2',3'-Cyclic AMP

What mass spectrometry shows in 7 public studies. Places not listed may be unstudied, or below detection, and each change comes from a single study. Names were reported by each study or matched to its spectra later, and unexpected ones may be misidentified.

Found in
pancreas (Homo sapiens)  1 study
AML cell lines (Homo sapiens)  1 study
HEK293 cells (Homo sapiens)  1 study
liver (Mus musculus)  1 study
urine (Mus musculus with Anaerostipes sp.)  1 study
urine (Mus musculus with Citrobacter portucalensis)  1 study
stomach contents (Mus musculus)  1 study
cecal contents (Mus musculus)  1 study
colon contents (Mus musculus)  1 study
fruit (Phoenix dactylifera)  1 study